== myo18ab – Myosin XVIIIAb, Danio rerio [X1WCS2] ==

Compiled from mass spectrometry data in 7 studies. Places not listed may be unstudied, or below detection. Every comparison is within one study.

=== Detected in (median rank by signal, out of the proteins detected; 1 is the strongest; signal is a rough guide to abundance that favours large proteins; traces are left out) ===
  ventricle [#1000 of 5000 (1 study)]
  larval trunk [#1200 of 5700 (1 study)]
  atrium [#1300 of 5300 (1 study)]
  eye [#1500 of 2700 (1 study)]
  liver [#2700 of 5200 (1 study)]
  sperm [#2600 of 4700 (1 study)]
  embryo [#3500 of 7700 (1 study)]
  larva [#3100 of 6000 (1 study)]